== CMTM6 (CKLF-like MARVEL transmembrane domain-containing protein 6), Homo sapiens ==

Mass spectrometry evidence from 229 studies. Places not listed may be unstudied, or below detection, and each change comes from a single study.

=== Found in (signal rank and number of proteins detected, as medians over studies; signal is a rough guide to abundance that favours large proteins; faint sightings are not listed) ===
  IMR-90 cells: no. 380 of 7500 (1 study)
  platelets: no. 450 of 3800 (2 studies, 260 to 650)
  skin-derived mast cells: no. 820 of 4100 (1 study)
  iPSC-derived macrophages: no. 1500 of 9100 (1 study)
  jejunal mucosa: no. 1300 of 6400 (1 study)
  jejunal enterocytes: no. 1400 of 6200 (1 study)
  monocyte-derived macrophages: no. 1600 of 5800 (5 studies, 1400 to 3600)
  macrophages: no. 1300 of 3900 (1 study)
  microglia: no. 1800 of 7200 (1 study)
  OCI-AML2 cells: no. 1100 of 2700 (1 study)
  monocyte-derived mature dendritic cells (Homo sapiens with Human alphaherpesvirus 2): no. 1400 of 3900 (1 study)
  metastatic pancreatic ductal adenocarcinoma tumor: no. 1900 of 7000 (1 study)
  PSN1 cells: no. 2200 of 8900 (1 study)
  MDA-MB-435 cells: no. 1100 of 2000 (1 study)
  mature monocyte-derived dendritic cells (Homo sapiens with human herpesvirus 2): no. 1500 of 3800 (1 study)
  SNU-387 cells: no. 1900 of 6300 (2 studies, 1900 to 2000)
  monocyte-derived mature dendritic cells: no. 1600 of 3900 (1 study)
  monocyte-derived mature dendritic cells (Homo sapiens with Human alphaherpesvirus 1): no. 1600 of 3900 (1 study)
  mature monocyte-derived dendritic cells: no. 1600 of 3800 (1 study)
  bile duct: no. 1900 of 4600 (1 study)
  mature monocyte-derived dendritic cells (Homo sapiens with human herpesvirus 1): no. 1700 of 3800 (1 study)
  skin organoid epidermis: no. 2300 of 7100 (1 study)
  blood platelets: no. 1400 of 2600 (4 studies, 640 to 2300)
  choroid plexus organoids: no. 2300 of 6300 (1 study)
  HUVEC: no. 2600 of 7900 (2 studies, 2400 to 2700)
  monocytes: no. 1700 of 3400 (1 study)
  mesenchymal stem cells: no. 2400 of 6300 (1 study)
  Kasumi-1 cells: no. 1600 of 3000 (1 study)
  MelJuSo cells: no. 2500 of 6700 (1 study)
  A431 cells: no. 2700 of 7900 (3 studies, 2600 to 5000)
  MKN45 cells: no. 1500 of 2400 (1 study)
  LPS141 cells: no. 2500 of 6600 (1 study)
  MV4-11 cells: no. 2600 of 6700 (3 studies, 2200 to 5000)
  pancreatic neuroendocrine neoplasm: no. 2700 of 7000 (1 study)
  BEAS-2B cells: no. 2400 of 5200 (2 studies, 1300 to 3400)
  SK-MEL-147 cells: no. 3000 of 8000 (1 study)
  NCI-H292 cells: no. 2600 of 6000 (1 study)
  CD4+ T cells: no. 3000 of 7700 (2 studies, 2400 to 3500)
  liver sinusoidal endothelial cells: no. 2800 of 6800 (1 study)
  embryonic stem cells: no. 2900 of 7200 (1 study)
  LNCaP AI cells: no. 2900 of 6700 (1 study)
  dermal fibroblasts: no. 2800 of 6100 (4 studies, 1700 to 3800)
  OCI-AML3 cells: no. 2300 of 4300 (1 study)
  blood neutrophils: no. 2300 of 4100 (3 studies, 2200 to 2400)
  gastric cancer cell lines: no. 3100 of 7500 (1 study)
  A549 cells (Homo sapiens with Influenza A virus): no. 3300 of 8600 (1 study)
  iPSC-derived astrocytes: no. 3000 of 6800 (2 studies, 2000 to 4000)
  NCI-H1975 cells: no. 3300 of 7900 (1 study)
  aortic endothelial cells: no. 2300 of 3700 (1 study)
  fibroblasts: no. 2900 of 6100 (2 studies, 2600 to 3300)
  BLM cells: no. 3300 of 7700 (1 study)
  skin fibroblasts: no. 2800 of 5700 (3 studies, 2500 to 3100)
  carotid atherosclerotic plaque: no. 2500 of 4400 (1 study)
  SW1463 cells: no. 3500 of 8600 (1 study)
  HFF-1 cells: no. 3100 of 6500 (2 studies, 2700 to 3400)
  Ramos cells: no. 2500 of 4200 (1 study)
  glioblastoma cells: no. 3600 of 8700 (2 studies, 2700 to 4600)
  peripheral blood mononuclear cells: no. 3100 of 6300 (3 studies, 1700 to 3900)
  AC16 cells: no. 3200 of 6500 (2 studies, 2500 to 3800)
  EGI-1 cells: no. 3000 of 5800 (1 study)
  hepatic stellate cells: no. 3200 of 6400 (1 study)
  hepatic progenitor cells: no. 2300 of 3400 (1 study)
  endothelial colony forming cells: no. 3600 of 8300 (1 study)
  LOUCY cells: no. 2400 of 3600 (1 study)
  K562 cells: no. 3500 of 7500 (3 studies, 2900 to 4000)
  HMC3 cells: no. 3600 of 8100 (2 studies, 3200 to 4000)
  hepatocytes: no. 2900 of 5100 (3 studies, 2700 to 3700)
  THP-1 macrophages: no. 3000 of 5200 (2 studies, 2800 to 3200)
  MDA-MB-231 cells: no. 3400 of 6600 (8 studies, middle half 3100 to 3700)
  umbilical vein endothelial cells: no. 3100 of 5600 (2 studies, 2500 to 3800)
  HT-1080 cells: no. 3400 of 6600 (4 studies, 2400 to 5200)
  jejunal enteroids: no. 3500 of 6700 (1 study)
  CaOV3 cells: no. 3000 of 5000 (1 study)
  enteroids: no. 3500 of 6300 (1 study)
  NIH:OVCAR-3 cells: no. 3100 of 4900 (1 study)
  coronary artery endothelial cells: no. 3000 of 4800 (1 study)
  ERα-CALUX cells: no. 3000 of 4700 (1 study)
  SNU-C5 cells (Homo sapiens with Escherichia coli): no. 4200 of 9100 (1 study)
  AML cells: no. 3300 of 5700 (1 study)
  cultured cancer cells: no. 4000 of 8300 (1 study)
  MCF10A cells: no. 4000 of 8400 (2 studies, 3600 to 4500)
  SNU-C5 cells: no. 4000 of 8000 (1 study)
  liver: no. 3500 of 6000 (4 studies, 2000 to 5300)
  MIA PaCa-2 cells: no. 3800 of 6800 (3 studies, 2600 to 4100)
  HT-29 cells: no. 4400 of 9100 (3 studies, 1300 to 4800)
  OE33 cells: no. 3400 of 5500 (1 study)
  U2OS cells: no. 3800 of 6700 (4 studies, 1400 to 5000)
  SU.86.86 cells: no. 4200 of 7900 (1 study)
  EA.hy926 cells: no. 4200 of 7900 (2 studies, 3700 to 4600)
  GP2d cells: no. 3900 of 6700 (1 study)
  RCC4 cells: no. 3700 of 6300 (1 study)
  MEG-01 cells: no. 4100 of 7300 (2 studies, 3100 to 5000)
  HepG2 cells: no. 4400 of 8400 (4 studies, 4200 to 5600)
  WM239A cells: no. 4100 of 7200 (1 study)
  lung adenocarcinoma cells: no. 4000 of 7100 (2 studies, 2800 to 5300)
  JHOC-5 cells: no. 4000 of 6900 (2 studies, 3400 to 4700)
  Calu-3 cells (Homo sapiens with Severe acute respiratory syndrome coronavirus 2): no. 4200 of 7500 (2 studies, 4100 to 4300)
  Jurkat cells: no. 4300 of 7900 (4 studies, 3800 to 5300)
  Calu-3 cells: no. 4200 of 7400 (2 studies, 4000 to 4400)
  NB1 cells: no. 4500 of 8300 (2 studies, 3800 to 5200)
  NCI-H2030 cells: no. 3900 of 6200 (1 study)
  PANC-1 cells: no. 4300 of 7500 (2 studies)
  ovarian tumor: no. 4500 of 8100 (2 studies, 4200 to 4800)
  MDA-MB-468 cells: no. 5200 of 11000 (1 study)
  A375 cells: no. 4500 of 8000 (2 studies, 4300 to 4600)
  HEK293 cells: no. 4400 of 7600 (8 studies, middle half 3900 to 4700)
  SK-MEL-2 cells: no. 4100 of 6600 (1 study)
  peripheral blood AML blasts: no. 3700 of 5500 (1 study)
  T-REx-293 cells: no. 4800 of 8900 (1 study)
  HEK293T cells: no. 4600 of 8300 (6 studies, 1700 to 5100)
  A549 cells: no. 4400 of 7500 (4 studies, 3800 to 4900)
  LP-1 cells: no. 4600 of 8100 (1 study)
  HCT116 cells: no. 4500 of 7600 (6 studies, 3500 to 5100)
  skin tumor: no. 4200 of 6500 (1 study)
  pancreatic cancer cells: no. 4400 of 7000 (2 studies, 4300 to 4400)
  N/TERT-1 keratinocytes: no. 4300 of 6900 (1 study)
  OPM-2 cells: no. 4700 of 8100 (1 study)
  DLD-1 cells: no. 4800 of 8100 (2 studies, 4500 to 5000)
  LS174T cells: no. 4100 of 6000 (1 study)
  PC-3 cells: no. 4600 of 7500 (1 study)
  colon organoids: no. 4600 of 7500 (1 study)
  BT-549 cells: no. 4500 of 7000 (1 study)
  BJ-5ta cells: no. 4400 of 6400 (1 study)
  U-87 MG cells: no. 4800 of 7900 (2 studies, 4800 to 4900)
  T47D cells: no. 4600 of 6900 (1 study)
  RKO cells: no. 4700 of 7300 (3 studies, 4500 to 4900)
  placenta barrier model: no. 4700 of 7000 (1 study)
  induced pluripotent stem cells: no. 5000 of 7800 (3 studies, 4100 to 5400)
  MCF7 and T47D cells: no. 4900 of 7400 (1 study)
  22Rv1 cells: no. 5000 of 7300 (1 study)
  KYSE-270 cells: no. 5300 of 8300 (1 study)
  1BR3-hTERT cells: no. 5000 of 7400 (1 study)
  GAMG cells: no. 5000 of 7400 (1 study)
  MCF7 cells: no. 4900 of 7000 (2 studies, 4800 to 5000)
  LS180 cells: no. 6200 of 11000 (1 study)
  TT cells: no. 5400 of 8100 (1 study)
  SK-MEL-28 cells: no. 6400 of 11000 (1 study)
  lung: no. 6200 of 9800 (2 studies, 6100 to 6300)
  colorectal tumor: no. 6800 of 10000 (1 study)

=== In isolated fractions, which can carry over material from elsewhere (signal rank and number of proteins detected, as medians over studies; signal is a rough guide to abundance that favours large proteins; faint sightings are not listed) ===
  IMR-90 cells, soluble fraction: no. 280 of 7100 (1 study)
  C91/PL cells, virions (Homo sapiens with Human T-lymphotropic virus 1): no. 180 of 2100 (1 study)
  BxPC-3 cells, extracellular vesicles: no. 130 of 650 (1 study)
  BxPC-3 cells, extracellular vesicles (Homo sapiens with Rattus norvegicus): no. 170 of 960 (1 study)
  IMR-90 cells, insoluble fraction: no. 550 of 7300 (1 study)
  ARPE-19 cells, extracellular vesicles: no. 320 of 1700 (1 study)
  blood plasma, extracellular vesicles: no. 310 of 1500 (3 studies, 230 to 340)
  MRC-5 cells, membranes: no. 450 of 2800 (1 study)
  ARPE-19 cells, early endosomes: no. 450 of 2600 (1 study)
  myoblasts, membranes: no. 590 of 3000 (1 study)
  ARPE-19 cells, late endosomes: no. 570 of 2400 (1 study)
  MDA-MB-231 cells, membranes: no. 820 of 4300 (1 study)
  U2OS cells, mitochondrial membranes: no. 760 of 3600 (1 study)
  NBL-S cells, plasma membrane: no. 1300 of 4800 (1 study)
  glioblastoma cells, mitochondria-associated membranes: no. 1600 of 7500 (1 study)
  A549 cells, early endosomes (Homo sapiens with Influenza A virus): no. 1900 of 7400 (1 study)
  A549 cells, late endosomes (Homo sapiens with Influenza A virus): no. 2200 of 7200 (1 study)

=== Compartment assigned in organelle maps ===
  plasma membrane: HCC827 cells, HEK293 cells

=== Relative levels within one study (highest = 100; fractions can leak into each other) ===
  thyroid cancer cells 100, central nervous system cancer cell lines 95, ovary cancer cell lines 83, esophagus cancer cell lines 77, down to autonomic ganglia cancer cell lines 23
  HCC1954 cells 100, BT-549 cells 71, HCC70 cells 60, LCC2 cells 58, down to SK-BR-3 cells 37
  HCC1143 cells 100, HCC38 cells 87, MDA-MB-157 cells 63, BT-20 cells 62, down to T47D cells 37
  SU.86.86 cells 100, KYSE-270 cells 50, TT cells 46, COR-L24 cells 35
  SNU-387 cells 100, Huh7 cells 39, PLC/PRF/5 cells 21, HLE cells 20, down to Hep3B cells 13
  LPS141 cells 100, A431 cells 76, SK-MEL-147 cells 57, NCI-H1975 cells 51, down to Jurkat cells 25
  SNU-387 cells 100, Huh7 cells 39, PLC/PRF/5 cells 22, PH5CM-LTb1 cells 20, down to Hep3B cells 13

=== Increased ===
  human 22Rv1 prostate cancer cells vs human RWPE-1 benign prostate epithelial cells; 22Rv1 prostate cancer cells vs benign RWPE-1 cells, both in MEM: 1.5× (n=3)
  human ASC/TERT1 adipose-derived mesenchymal stem cells carrying an empty vector; osteogenic induction for 14 days vs growth medium (day 0), mock control cells: 2.8× (n=3)
  human ASC/TERT1 adipose-derived mesenchymal stem cells carrying a control shRNA vector; osteogenic induction for 14 days vs growth medium (day 0), control shRNA cells: 2.2× (n=3)
  surgically resected breast tissue from patients with triple-negative breast cancer; triple-negative breast tumor vs matched adjacent non-tumor tissue: 2.5× (n=9)
  primary human coronary artery endothelial cells cultured for 7 days; 1% O2 vs 20% O2 for 7 days: 1.7× (n=5)
  cultured human cells (FamC set); Torin plus ATR inhibitor vs Torin alone: 1.4× (n=4)
  laser-microdissected epithelial cells from human fallopian tube lesions and high-grade serous carcinoma; STIL vs FOXJ1-negative epithelium: 1.9× (n=8)
  laser-microdissected epithelial cells from human fallopian tube lesions and high-grade serous carcinoma; p53 signature vs FOXJ1-negative epithelium: 2.3× (n=5)
  human HepG2 cells; simvastatin (25 µM, 48 h) vs vehicle control: 2× (n=3, technical repeats)
  human Huh7 hepatoma cells; 10 mM FAC vs untreated: 1.7× (n=4)
  H9 human embryonic stem cells differentiating into induced neurons by NGN2 induction; day 1 vs day 0 of neuronal differentiation: 2.3× (n=2)
  H9 human embryonic stem cells differentiating into induced neurons by NGN2 induction; day 2 vs day 0 of neuronal differentiation: 3× (n=2)
  H9 human embryonic stem cells differentiating into induced neurons by NGN2 induction; day 4 vs day 0 of neuronal differentiation: 3.2× (n=2)
  H9 human embryonic stem cells differentiating into induced neurons by NGN2 induction; day 6 vs day 0 of neuronal differentiation: 3× (n=2); this study has 3 more such comparisons
  small extracellular vesicles from the supernatant of human iPSC-derived astrocytes; TNFα and IL-1β stimulation (14 days) vs unstimulated: quantified only in TNFα+IL-1β D14 (n=5)
  human induced pluripotent stem cells differentiated into keratinocytes in culture; day 17 of differentiation vs day 0: 3.2× (n=5)
  macrophages differentiated from human induced pluripotent stem cells; IFNγ plus LPS (48 h) vs untreated: 2.2× (n=3)
  macrophages differentiated from human induced pluripotent stem cells; IFNγ plus LPS vs IL-4 (48 h): 1.8× (n=3)
  lysosomes isolated by Lyso-IP from human K562 CRISPRi cells (total lysosomal extract); MYLIP knockdown vs non-targeting control: 1.3× (n=3)
  lysosomes isolated by Lyso-IP from human K562 CRISPRi cells (total lysosomal extract); ATP6V1E1 knockdown vs non-targeting control: 1.4× (n=3)
  human LNCaP cells grown in charcoal-stripped serum medium; 10 nM R1881 vs ethanol vehicle: 1.7× (n=3)
  human MCF7 breast cancer cells; long-term estrogen deprivation vs parental regular medium: 1.7× (n=3)
  human PaTu-8988T pancreatic cancer cells; 5 uM brequinar (24 h) vs DMSO: 1.5× (n=3)
  human PC3 prostate cancer cells vs human RWPE-1 benign prostate epithelial cells; PC3 prostate cancer cells vs benign RWPE-1 cells, both in MEM: 1.6× (n=3)
  in vitro differentiated human SGBS adipocytes; 10 µM TBBPA vs DMSO (8 days): 2.3× (n=4)
  human SKOV3-IP1 ovarian cancer cells; 500 nM decitabine vs untreated: quantified only in decitabine (n=3)
  human U251 glioblastoma cells under continuous temozolomide treatment; temozolomide for 3 days vs untreated: 1.6× (n=5)
  human U251 glioblastoma cells under continuous temozolomide treatment; temozolomide for 6 days vs untreated: 4.3× (n=5)
  human U251 glioblastoma cells under continuous temozolomide treatment; temozolomide for 10 days vs untreated: 2.9× (n=5)
  human U251 glioblastoma cells under continuous temozolomide treatment; temozolomide for 13 days vs untreated: 1.8× (n=5)
  human U251 glioblastoma cells under continuous temozolomide treatment; temozolomide for 21 days vs untreated: 1.9× (n=5)

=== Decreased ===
  large extracellular vesicles isolated from blood plasma of healthy adults; 7 days storage vs immediate processing, citrate tube: 4.8× (n=3)
  hepatic progenitor cells (day 9 of differentiation) derived from human embryonic stem cells; HNF4A DNA-binding domain deletion vs wild type, at day 9: 2.3× (n=4)
  human hiPSC-derived Ngn2-induced neurons vs human hiPSCs; Ngn2-induced neurons (18 days) vs hiPSCs: 4.5× (n=2)
  human induced pluripotent stem cells 201B7 vs human dermal fibroblasts HDF1388 in culture; iPSC 201B7 vs parental dermal fibroblasts: 17× (n=3)
  human NB1 neuroblastoma cells; ALKAL2 with lorlatinib vs ALKAL2 alone, 24 h: 1.3× (n=2)

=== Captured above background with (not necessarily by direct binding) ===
  immunoprecipitates from human A375 melanoma cells; CD58 IP vs IgG control IP: quantified only in CD58 IP (n=3)
  lipid pull-downs from human A549 cells fed with photoactivatable clickable sphingosine; UV-crosslinked biotinylated lipid pull-down (light channel) vs non-irradiated control: 2.4× (n=3)
  StcE E447D mucin pull-downs from human Capan-2 pancreatic cancer cell lysate vs human Capan-2 pancreatic cancer cell lysate; StcE E447D pull-down vs unenriched lysate: 25× (n=3)
  anti-FLAG pull-downs from human HaCaT keratinocytes expressing FLAG-tagged dengue virus envelope protein; wild-type envelope pull-down vs control pull-down: quantified only in HaCaT WT E (n=3)
  anti-FLAG pull-downs from human HaCaT keratinocytes expressing FLAG-tagged dengue virus envelope protein; E273T envelope pull-down vs control pull-down: quantified only in HaCaT E273T (n=3)
  anti-FLAG pull-downs from human HEK293 cells; FLAG-ACAD11 pull-down vs empty vector control pull-down: 8.5× (n=5)
  StrepTactin pull-downs from doxycycline-induced human HEK 293 cells overexpressing a Strep-HA-tagged bait; SLC4A2 pull-down vs GFP alone: quantified only in SLC4A2 (n=2)
  probe-labelled, click-enriched proteins from human HEK293T cells overexpressing ZDHHC20; ZDHHC20(Y181G) vs wild-type ZDHHC20, both labelled with 18-Bz probe: quantified only in Y181G mutant (n=4)
  click chemistry streptavidin pull-downs (hydroxylamine eluted) from human HEK293T cells; alk-16 labelling vs DMSO, both hydroxylamine eluted: quantified only in alk-16 (n=3)
  GFP-Trap pull-downs from lentivirally transduced human HUVECs; mEGFP-SEC22B pull-down vs mEGFP alone pull-down: quantified only in SEC22B-GFP (n=3)
  immunoprecipitates from a human patient-derived melanoma cell line; CD58 IP vs IgG control IP: quantified only in CD58 IP (n=3)
  anti-galectin-9 immunoprecipitates from human monocyte-derived dendritic cells vs anti-IgG isotype control immunoprecipitates from human monocyte-derived dendritic cells; galectin-9 IP vs isotype IgG IP: quantified only in Gal9 IP (n=3)
  streptavidin-enriched proteins from human SJSA-1 cells photo-crosslinked with clickable probes; probe 2 vs Navtemadlin alone without probe: quantified only in Probe 2 (n=4)

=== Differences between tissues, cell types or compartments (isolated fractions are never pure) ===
  Homo sapiens; cultured fibroblasts vs cultured keratinocytes: 6× lower (n=5)
  Homo sapiens foreskin fibroblasts; nuclear vs cytoplasmic fraction, mock-infected: 2.4× higher (n=3)
  Homo sapiens hCMEC/D3 cells; plasma membrane vs crude membrane in hCMEC/D3 cells: 1.6× higher (n=3)
  extracellular vesicles from conditioned medium of human Jurkat cells; 100,000 g pellet vs 10,000 g pellet: 1.8× higher (n=3)
  Homo sapiens trophectoderm stem cells; extracellular vesicles vs whole cell lysate: quantified only in EVs (n=6)

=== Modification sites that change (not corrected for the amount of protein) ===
  S8 phosphorylation (Q9NX76): human skin-derived mast cells cultured from skin; SCF (30 min) vs untreated: quantified only in SCF 30 min (n=3)
  S8 phosphorylation (Q9NX76): human skin-derived mast cells cultured from foreskin tissue; SCF (30 min) vs untreated: quantified only in SCF 30 min (n=3)
  T178 phosphorylation (Q9NX76): human RPE-1 retinal pigment epithelial cells; DYRK1A(WT)-SFB overexpression vs parental: 1.8× higher (n=4)
  T178 phosphorylation (Q9NX76): human RPE-1 retinal pigment epithelial cells; kinase-dead DYRK1A(K188R)-SFB vs wild-type DYRK1A-SFB overexpression: 2.4× lower (n=4)